Title: nqrB (Na(+)-translocating NADH-quinone reductase subunit B), Pseudomonas aeruginosa [Q9HZK7]

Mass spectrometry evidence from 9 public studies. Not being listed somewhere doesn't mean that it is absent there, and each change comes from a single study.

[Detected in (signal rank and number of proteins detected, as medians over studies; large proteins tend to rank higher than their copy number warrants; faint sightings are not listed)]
- cultured cells (Pseudomonas aeruginosa with Pseudomonas phage WCHPA-P1)	no. 690 of 3400 (1 study)
- cultured cells (Pseudomonas aeruginosa with Pseudomonas phage phiKZ)	no. 1500 of 3000 (2 studies, 850 to 2100)
- cultured cells	no. 1900 of 3600 (6 studies, 1100 to 2900)

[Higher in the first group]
- Pseudomonas aeruginosa clinical isolate LESB58 grown in cation-adjusted Mueller-Hinton broth; carbenicillin (4 h) vs untreated 4 h control: 1.8× (n=4)
- Pseudomonas aeruginosa UCBPP-PA14 cells in MOPS minimal medium; nutrient-replete growth vs 48 h nitrogen starvation: 3.4× (n=4)
- Pseudomonas aeruginosa PA14 liquid cultures; 3 h vs 1 h of growth: 1.6× (n=4)

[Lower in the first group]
- Pseudomonas aeruginosa PA14 liquid cultures; 6 h vs 1 h of growth: 5× (n=4)
- Pseudomonas aeruginosa PA14 liquid cultures; 10 h vs 1 h of growth: 3.6× (n=4)

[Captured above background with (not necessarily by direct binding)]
- streptavidin enrichments of D3 probe-labelled proteins from Pseudomonas aeruginosa PAO1 cells; 100 µM D3 probe enrichment vs DMSO: 2.7× (n=4)